**SYNO, Asparagine--tRNA ligase, chloroplastic/mitochondrial, Arabidopsis thaliana**

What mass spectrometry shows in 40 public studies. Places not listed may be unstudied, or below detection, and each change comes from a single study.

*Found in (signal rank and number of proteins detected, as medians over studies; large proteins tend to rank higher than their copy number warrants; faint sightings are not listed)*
- rosette	no. 1000 of 3100 (4 studies, 840 to 1600)
- seedling (Arabidopsis thaliana with Actinacidiphila cocklensis)	no. 870 of 2400 (1 study)
- seedling (Arabidopsis thaliana with Actinacidiphila bryophytorum)	no. 870 of 2400 (1 study)
- seedling	no. 1300 of 4300 (13 studies, middle half 890 to 1500)
- whole plant	no. 1400 of 4500 (4 studies, 1200 to 1700)
- shoot	no. 1400 of 4400 (5 studies, 1200 to 2000)
- leaf	no. 1200 of 3000 (6 studies, 880 to 2300)
- cell suspension culture	no. 2100 of 4800 (1 study)
- seed	no. 2800 of 7800 (1 study)
- root	no. 3100 of 7100 (4 studies, 2800 to 4300)
- cultured cells	no. 2200 of 3500 (3 studies, 1900 to 3200)
- leaf epidermis (Arabidopsis thaliana with Fusarium graminearum)	no. 2500 of 3600 (1 study)

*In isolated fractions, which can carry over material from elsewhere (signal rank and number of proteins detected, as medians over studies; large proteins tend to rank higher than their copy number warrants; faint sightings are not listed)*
- leaf, membranes	no. 380 of 1500 (1 study)
- cell suspension culture, soluble fraction	no. 1700 of 6000 (1 study)

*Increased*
- bpg2-2 mutant vs wild type [3-day-old Arabidopsis thaliana seedlings]: 1.8x (n=3)
- chs5 mutant vs Col-0 wild type, both mock-inoculated [axenic Arabidopsis thaliana seedlings grown in vitro for 24 days]: 1.6x (n=3)

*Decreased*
- Cvi-0 vs Col-0, imbibed seeds, monosomal fraction [seeds of Arabidopsis thaliana accession Cvi-0 vs seeds of Arabidopsis thaliana accession Col-0]: 2.7x (n=3)
- lincomycin vs untreated, in Col-0 [6-day-old Arabidopsis thaliana Col-0 seedlings]: 4x (n=3)
- lincomycin vs untreated, in gun1-102 mutant [6-day-old Arabidopsis thaliana gun1-102 mutant seedlings]: 3x (n=3)